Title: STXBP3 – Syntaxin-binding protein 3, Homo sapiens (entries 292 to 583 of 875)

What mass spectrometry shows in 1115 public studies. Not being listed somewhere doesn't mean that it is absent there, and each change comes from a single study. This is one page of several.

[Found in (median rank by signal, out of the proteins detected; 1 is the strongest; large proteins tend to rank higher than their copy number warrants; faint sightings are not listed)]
  KG-1 cells | #2000 of 6000 (1 study)
  peripheral blood AML blasts | #1900 of 5500 (1 study)
  temporal cortex | #1800 of 4800 (2 studies, 1700 to 1900)
  HPNE cells | #1800 of 4900 (1 study)
  CD8+ CAR-T cells | #2100 of 6400 (1 study)
  OECM-1 cells | #2100 of 6700 (1 study)
  SET-2 cells | #2000 of 5900 (1 study)
  hepatic stellate cells | #2100 of 6400 (1 study)
  glioblastoma tumor | #1500 of 3100 (1 study)
  peripheral blood leukemia cells | #2000 of 5600 (3 studies, 1900 to 2200)
  giant cell tumor of bone cells | #2200 of 7000 (1 study)
  NUGC-4 cells | #1300 of 2300 (1 study)
  HMC3 cells | #2400 of 8100 (2 studies, 2200 to 2600)
  pancreatic duct-like organoids | #1900 of 5200 (2 studies, 1500 to 2400)
  lung adenocarcinoma cells | #2200 of 7100 (2 studies, 1300 to 3200)
  Mono-Mac-6 cells | #2100 of 6000 (1 study)
  gingival fibroblasts (Homo sapiens with Human alphaherpesvirus 1) | #1900 of 5200 (1 study)
  SNU-C5 cells | #2400 of 8000 (1 study)
  liver spheroids | #2100 of 5900 (1 study)
  MCF7-TR cells | #1500 of 3100 (1 study)
  type 1 skeletal muscle fibers | #1200 of 1900 (1 study)
  coronary artery endothelial cells | #1900 of 4700 (3 studies, 1400 to 2400)
  A549 cells (Homo sapiens with Severe acute respiratory syndrome coronavirus 2) | #1800 of 4500 (3 studies, 1600 to 2400)
  KURAMOCHI cells | #1900 of 5100 (1 study)
  Ramos cells | #2200 of 6600 (3 studies, 1900 to 2800)
  LNCaP AI cells | #2200 of 6700 (1 study)
  SK-MEL-2 cells | #2200 of 6600 (1 study)
  iPSC-derived cardiac cells | #2200 of 6800 (1 study)
  coronary artery smooth muscle cells | #1600 of 3600 (2 studies, 1600 to 1700)
  HepG2 cells | #2200 of 6400 (18 studies, middle half 1800 to 2700)
  left ventricle myocardium | #1400 of 2700 (1 study)
  BxPC-3 cells | #1600 of 3400 (2 studies)
  ML-2 cells | #2100 of 5800 (1 study)
  KBM-7 cells | #2400 of 7500 (1 study)
  IGROV1 cells | #2000 of 5200 (1 study)
  lung microvascular endothelial cells | #1900 of 4600 (1 study)
  breast tumor | #1900 of 4600 (5 studies, 1600 to 3100)
  A2780 cells | #2400 of 7300 (3 studies, 2200 to 3300)
  RT-112 cells | #1400 of 2600 (1 study)
  HT-1080 cells | #2200 of 6600 (4 studies, 1500 to 2500)
  HEK293T cells | #2100 of 5700 (35 studies, middle half 1600 to 2500)
  ES-2 cells | #1900 of 4800 (1 study)
  OVCAR-3 cells | #2600 of 8700 (2 studies, 2500 to 2700)
  DKFZ-BT66 cells | #2100 of 5700 (1 study)
  NCI-H292 cells | #2100 of 6000 (1 study)
  amnion | #1300 of 2100 (1 study)
  intestinal epithelial cell monolayers | #2100 of 5500 (1 study)
  AGS cells | #2000 of 5300 (3 studies, 1600 to 2400)
  LNCaP cells | #2200 of 6100 (6 studies, 1300 to 3500)
  colon mucosa | #1700 of 3700 (4 studies, 1500 to 2000)
  mature monocyte-derived dendritic cells | #1700 of 3800 (1 study)
  jejunal enterocytes | #2200 of 6200 (1 study)
  cerebral cortex | #2100 of 5500 (4 studies, 1300 to 3100)
  skin tumor | #2300 of 6500 (1 study)
  Caco-2 cells (Homo sapiens with Severe acute respiratory syndrome coronavirus 2) | #2000 of 5200 (3 studies, 2000 to 2400)
  THP-1 cells (Homo sapiens with Mycobacterium marinum) | #1600 of 3100 (1 study)
  HL-60 cells | #2100 of 5500 (4 studies, 1500 to 2700)
  cerebellum | #1700 of 3700 (5 studies, 1300 to 2100)
  T-REx-293 cells | #2400 of 7100 (2 studies, 2000 to 2700)
  cortical organoids | #2000 of 4900 (4 studies, 1400 to 4100)
  DLD-1 cells | #1900 of 4600 (7 studies, 1600 to 3500)
  bone marrow mesenchymal stem cells | #2100 of 5500 (2 studies, 1700 to 2500)
  monocytes (Homo sapiens with Zika virus) | #1500 of 2800 (1 study)
  blood neutrophils | #1800 of 4000 (7 studies, 1400 to 2000)
  type 2 skeletal muscle fibers | #1200 of 1900 (1 study)
  monocyte-derived mature dendritic cells (Homo sapiens with Human alphaherpesvirus 1) | #1800 of 3900 (1 study)
  HEK293 Flp-In cells | #2600 of 8400 (1 study)
  MM6 cells | #2200 of 5900 (1 study)
  SD-1 cells | #2200 of 5700 (1 study)
  K562 cells | #2200 of 6200 (19 studies, middle half 1800 to 2600)
  A549 cells (Homo sapiens with Influenza A virus) | #2400 of 7100 (4 studies, 890 to 3800)
  CD8+ T cell clones | #1500 of 2800 (1 study)
  placental villi (Homo sapiens with Zika virus) | #1600 of 3200 (1 study)
  left atrial appendage | #1300 of 2200 (1 study)
  RH36 cells | #1900 of 4300 (1 study)
  induced hepatocytes | #2200 of 5900 (1 study)
  MOLT-4 cells | #2100 of 5600 (2 studies, 1900 to 2400)
  Calu-3 cells | #2500 of 7400 (2 studies, 2100 to 2800)
  RS4;11 cells | #2200 of 5800 (1 study)
  colorectal adenoma | #2100 of 5200 (2 studies, 2000 to 2200)
  prostate cancer cells | #2600 of 8400 (2 studies, 2000 to 3300)
  Huh7 cells (Homo sapiens with MERS coronavirus) | #2400 of 6900 (1 study)
  T cells | #1800 of 4000 (5 studies, 1500 to 2000)
  HEK293 cells | #2400 of 6700 (38 studies, middle half 2000 to 2900)
  SW1990 cells | #2400 of 7000 (1 study)
  dermal lymphatic endothelial cells | #2000 of 4600 (1 study)
  left ventricle | #2100 of 5000 (5 studies, 1500 to 2700)
  mesenchymal stem cells | #2000 of 4800 (4 studies, 1400 to 2800)
  MDA-MB-468 cells | #2200 of 5600 (5 studies, 1400 to 2400)
  skeletal muscle | #1600 of 3200 (7 studies, 1200 to 2700)
  MDA-MB-435 cells | #1300 of 2000 (1 study)
  iPSC-derived myoblasts | #2200 of 5700 (1 study)
  SKOV3-IP1 cells | #2300 of 6300 (1 study)
  ovarian carcinoma | #1900 of 4400 (1 study)
  HFF-1 cells | #2000 of 4700 (4 studies, 1300 to 2200)
  Flp-In T-REx 293 cells | #2700 of 8300 (1 study)
  VL-17A cells | #2300 of 6100 (1 study)
  22Rv1 cells | #2200 of 5600 (6 studies, 1600 to 2800)
  tonsil | #2100 of 5000 (1 study)
  EOL-1 cells | #2300 of 5900 (1 study)
  HEL92.1.7 cells | #2300 of 5800 (1 study)
  dental pulp stem cells | #2000 of 4400 (1 study)
  leukemic stem/progenitor cells | #2600 of 7800 (1 study)
  KG-1a cells | #2300 of 6000 (1 study)
  PL-21 cells | #2300 of 5700 (1 study)
  T47D cells | #2200 of 5200 (6 studies, 1300 to 2900)
  iPS cells | #2500 of 7100 (2 studies, 2300 to 2700)
  hippocampal graft (Homo sapiens with Mus musculus) | #2600 of 7600 (1 study)
  RPMI-8226 cells | #2400 of 6200 (2 studies, 2300 to 2500)
  trophoblast stem cells | #2200 of 5200 (2 studies, 1500 to 2900)
  liver metastasis | #2500 of 7000 (1 study)
  SW620 cells | #2500 of 6700 (4 studies, 2000 to 3100)
  PC-3 cells | #2400 of 6400 (9 studies, middle half 1800 to 2600)
  MDA-MB-231 cells | #2200 of 5100 (27 studies, middle half 1800 to 2600)
  BT-474 cells | #2300 of 5800 (4 studies, 1300 to 3900)
  A375 cells | #2400 of 6000 (13 studies, middle half 2100 to 2700)
  jejunal mucosa | #2400 of 6400 (1 study)
  macrophages | #1800 of 3600 (2 studies, 1600 to 2100)
  primary hepatocytes | #2200 of 5400 (2 studies, 2200 to 2300)
  pancreatic tumor epithelium | #1700 of 3200 (1 study)
  brain | #2000 of 4500 (4 studies, 1400 to 2500)
  nasal epithelium ALI culture | #2000 of 4300 (1 study)
  skin | #1800 of 3600 (8 studies, middle half 1500 to 1900)
  brown adipocytes | #1700 of 3100 (1 study)
  entorhinal cortex | #2100 of 4800 (1 study)
  Jurkat cells | #2500 of 6500 (13 studies, middle half 2100 to 3000)
  2-cell embryo | #2400 of 6100 (1 study)
  SKM-1 cells | #2400 of 6000 (1 study)
  H460 cells | #2500 of 6500 (1 study)
  epidermis of skin equivalent | #1900 of 3700 (1 study)
  SiHa cells (Homo sapiens with Human papillomavirus type 16) | #1900 of 3900 (1 study)
  induced pluripotent stem cells | #2700 of 7700 (14 studies, middle half 2300 to 3100)
  NB4 cells | #2200 of 4900 (2 studies, 2100 to 2300)
  OV81.2 cells | #2600 of 7200 (1 study)
  exocrine pancreas | #2400 of 5800 (2 studies, 2200 to 2500)
  liver | #2200 of 4900 (15 studies, middle half 1900 to 2500)
  placental villi | #1800 of 3200 (1 study)
  A549-ACE2 cells | #2400 of 5700 (3 studies, 1800 to 3800)
  U2OS cells | #2400 of 5900 (16 studies, middle half 1800 to 2600)
  infrarenal aorta | #1500 of 2300 (1 study)
  cerebral organoids | #2500 of 6500 (6 studies, 1800 to 3100)
  iPSC-derived cortical neurons | #2300 of 5500 (2 studies, 1500 to 3200)
  Tig120 fibroblasts | #1800 of 3500 (1 study)
  UM-UC-3 cells | #2000 of 4100 (2 studies, 1800 to 2300)
  Hs 766T cells | #1600 of 2700 (1 study)
  TIG-3 cells | #2600 of 6700 (1 study)
  PC-3 and PC-3M cells | #1600 of 2600 (1 study)
  PLB-985 cells | #2400 of 5900 (1 study)
  monocytes | #1800 of 3400 (2 studies, 1500 to 2100)
  adrenal medulla | #1600 of 2400 (1 study)
  enteroids | #2500 of 6300 (1 study)
  peripheral blood leukocytes | #2000 of 4100 (1 study)
  tumor pericytes | #2400 of 5600 (1 study)
  myocardium | #2400 of 6000 (1 study)
  nasal epithelium ALI culture (Homo sapiens with Severe acute respiratory syndrome coronavirus 2) | #2100 of 4300 (1 study)
  RPE1 cells | #2300 of 5100 (2 studies, 1500 to 3000)
  kidney organoids | #2100 of 4200 (1 study)
  adrenal gland | #2500 of 6300 (3 studies, 2200 to 3000)
  SIG-M5 cells | #2400 of 5800 (1 study)
  RD cells (Homo sapiens with Enterovirus A71) | #1600 of 2600 (1 study)
  SUM159PT cells | #2400 of 5600 (5 studies, 1300 to 2500)
  HUVEC-CS cells | #2500 of 5900 (1 study)
  keratinocytes | #2100 of 4300 (3 studies, 1300 to 2400)
  osteosarcoma cells | #2700 of 7100 (1 study)
  induced regulatory T cells | #1900 of 3500 (1 study)
  MDA-MB-415 cells | #2000 of 4000 (1 study)
  HepaRG cells | #1500 of 2200 (1 study)
  monocyte-derived mature dendritic cells (Homo sapiens with Human alphaherpesvirus 2) | #2000 of 3900 (1 study)
  cultured adipocytes | #2500 of 6000 (1 study)
  mitral valve | #1700 of 3000 (1 study)
  U937 cells | #2400 of 5800 (5 studies, 1500 to 2900)
  MD55A3 cells | #2800 of 7700 (1 study)
  A549-ACE2 cells (Homo sapiens with Severe acute respiratory syndrome coronavirus 2) | #2400 of 5700 (3 studies, 1800 to 4000)
  iPSC-derived retinal pigment epithelium | #2800 of 7600 (1 study)
  placenta | #1600 of 2500 (1 study)
  dentate gyrus | #2300 of 4900 (1 study)
  Ewing sarcoma xenograft tumors (Homo sapiens with Mus musculus) | #2400 of 5600 (1 study)
  skeletal muscle myotubes | #1900 of 3400 (2 studies, 1500 to 2300)
  activated CD4+ T cells | #1900 of 3400 (1 study)
  mobilized peripheral blood CD34+ cells | #3000 of 8300 (1 study)
  Caki-2 cells | #1900 of 3300 (1 study)
  cultured cancer cells | #3000 of 8300 (1 study)
  CD3+ T cells | #1800 of 3100 (1 study)
  H9 embryonic stem cells | #2200 of 4600 (1 study)
  bone marrow plasma cells | #2500 of 5900 (1 study)
  hematopoietic stem cells | #1900 of 3500 (1 study)
  Huh7 cells (Homo sapiens with SARS coronavirus) | #2600 of 6500 (1 study)
  CA1 region of hippocampus | #2400 of 5300 (1 study)
  MEL202 R625G-DEG cells | #2900 of 7900 (1 study)
  pancreatic stellate cells | #2100 of 4200 (1 study)
  visceral adipose tissue | #1600 of 2400 (2 studies, 1500 to 1600)
  A375R cells | #2500 of 5600 (1 study)
  ECRF24 cells | #1900 of 3300 (1 study)
  diffuse intrinsic pontine glioma cells | #1900 of 3300 (1 study)
  adipose-derived stem cells | #1800 of 3100 (1 study)
  VCaP cells | #2800 of 7100 (1 study)
  epidermal keratinocytes | #1900 of 3400 (2 studies, 1700 to 2200)
  urothelial tumoroids | #2100 of 3800 (1 study)
  parietal cortex | #2000 of 3700 (1 study)
  HepAD38 cells | #2200 of 4400 (1 study)
  RKO cells | #2600 of 5900 (7 studies, 1800 to 3500)
  epidermis | #1700 of 2600 (1 study)
  ileum | #2000 of 3500 (1 study)
  testis | #2500 of 5700 (1 study)
  Huh1 cells | #2600 of 5900 (2 studies, 2200 to 3000)
  MO3.13 cells | #1900 of 3200 (1 study)
  MelJuSo cells | #2400 of 5000 (2 studies, 2200 to 2600)
  HLE-B3 cells | #2300 of 4600 (1 study)
  mammary xenograft tumor (Homo sapiens with Mus musculus) | #3000 of 8100 (1 study)
  Caco-2 cells | #2400 of 5200 (3 studies, 1600 to 2800)
  trophectoderm-like cells | #3100 of 8600 (1 study)
  Caki-1 cells | #2000 of 3400 (1 study)
  low-density neutrophils | #1900 of 3200 (1 study)
  oral squamous cell carcinoma | #2300 of 4600 (1 study)
  acute myeloid leukemia cells | #2200 of 4300 (1 study)
  prostate cancer organoids | #2900 of 7100 (1 study)
  UMRC-2 cells | #1700 of 2400 (1 study)
  HEK293T cells (Homo sapiens with Severe acute respiratory syndrome coronavirus 2) | #2500 of 5200 (1 study)
  LM3 cells | #2500 of 5300 (1 study)
  thyroid gland | #2200 of 4100 (2 studies, 1900 to 2500)
  U251 cells | #2500 of 5400 (3 studies, 2200 to 4300)
  NCI-H1975 cells | #3000 of 7900 (1 study)
  liver sinusoidal endothelial cells | #2800 of 6800 (1 study)
  MFM223 and MDA-MB-231 cells | #2900 of 6900 (1 study)
  frontal cortex | #2100 of 3900 (4 studies, 1700 to 2300)
  hepatocytes | #2500 of 5100 (3 studies, 2100 to 2700)
  neural stem cells | #3200 of 8400 (2 studies, 2400 to 3900)
  urinary bladder | #2300 of 4600 (1 study)
  femoral artery | #2100 of 3600 (1 study)
  Panc-1 cells | #2800 of 6600 (5 studies, 1900 to 3100)
  pancreatic islets | #2600 of 5800 (2 studies, 2100 to 3100)
  CD34+ bone marrow cells | #2200 of 4100 (1 study)
  amniotic fluid cells | #1800 of 2700 (1 study)
  HBEC3-KT cells | #2400 of 4600 (1 study)
  OCI-AML5 cells | #2700 of 5900 (1 study)
  colon organoids | #2600 of 5400 (2 studies, 1800 to 3400)
  SW48 cells | #2000 of 3400 (1 study)
  lung tumor | #2600 of 5700 (4 studies, 1700 to 4300)
  high-grade glioma | #2400 of 4600 (1 study)
  sensorimotor cortex | #2000 of 3200 (1 study)
  LS174T cells | #2400 of 4700 (2 studies, 2000 to 2800)
  OKF6/TERT1 cells | #2300 of 4100 (1 study)
  occipital cortex | #2200 of 3800 (1 study)
  CHLA-266 cells | #1900 of 2700 (1 study)
  sonicate fluid | #1900 of 2700 (1 study)
  right ventricle myocardium | #1800 of 2600 (1 study)
  mammary epithelial and breast cancer cell lines | #2300 of 4300 (1 study)
  stem cell-derived cardiomyocyte aggregates | #2200 of 4000 (1 study)
  OCI-AML2 cells | #2600 of 5200 (2 studies, 2300 to 2900)
  hESC-derived organoids | #3000 of 7200 (1 study)
  hepatocyte spheroids | #2000 of 3100 (1 study)
  H4 neuroglioma cells | #2100 of 3500 (1 study)
  PNT1A cells | #2600 of 5300 (1 study)
  right atrial appendage | #2200 of 3900 (1 study)
  OCI-AML3 cells | #2500 of 5100 (2 studies, 2300 to 2800)
  brain microvascular endothelial cells | #2500 of 4900 (5 studies, 2200 to 2700)
  UPMM3 cells | #2000 of 3200 (1 study)
  myoblasts (Homo sapiens with Zika virus) | #2100 of 3300 (1 study)
  podocytes | #1900 of 2900 (1 study)
  AC16 cells | #2900 of 6500 (2 studies, 1900 to 4000)
  EA.hy926 cells | #3200 of 7900 (2 studies, 2300 to 4100)
  BLM cells | #3200 of 7700 (1 study)
  aortic valve | #2300 of 3800 (1 study)
  iPSC-derived cardiomyocytes | #2900 of 6200 (5 studies, 1700 to 4000)
  mature monocyte-derived dendritic cells (Homo sapiens with human herpesvirus 2) | #2300 of 3800 (1 study)
  myoblasts | #2100 of 3400 (1 study)
  TT cells | #3300 of 8100 (1 study)
  heart | #2200 of 3500 (2 studies, 1900 to 2400)
  ACHN cells | #2100 of 3400 (1 study)
  germinal vesicle oocytes | #2800 of 6000 (1 study)
  iPSC-derived dopaminergic neurons | #3400 of 8800 (1 study)
  Kasumi-1 cells | #2700 of 5200 (2 studies, 2600 to 2700)
  soleus muscle | #2500 of 4700 (2 studies, 1500 to 3600)
  A549-ACE2 cells (Homo sapiens with Severe acute respiratory syndrome-related coronavirus) | #2600 of 4800 (1 study)
  SH-SY5Y cells | #3200 of 7500 (11 studies, middle half 2700 to 3400)
  cardiac microtissue | #2100 of 3300 (1 study)
  melanoma | #3200 of 7300 (3 studies, 820 to 4100)
  NT2-D1 cells | #2600 of 4800 (1 study)
  middle temporal gyrus | #2100 of 3200 (1 study)
  spleen | #2100 of 3200 (1 study)
  LGG275 astrocytoma cells | #2700 of 5300 (1 study)
  neural progenitor cells | #3200 of 7300 (3 studies, 3100 to 5100)
  A431/CCKBR cells | #2300 of 3500 (1 study)
  HFF-1 cells (Homo sapiens with Monkeypox virus) | #2100 of 3000 (1 study)
  temporal lobe | #2300 of 3800 (1 study)
  CHME3 cells | #2300 of 3800 (1 study)
  BT40 cells | #2600 of 4600 (1 study)
  regulatory T cells | #2100 of 3100 (1 study)
  myotubes | #2700 of 4800 (1 study)
  Merkel cell carcinoma xenograft tumor (Homo sapiens with Mus musculus) | #4000 of 11000 (1 study)
  MUTZ-3 cells | #2500 of 4200 (1 study)
  medulloblastoma tumor | #3500 of 8300 (1 study)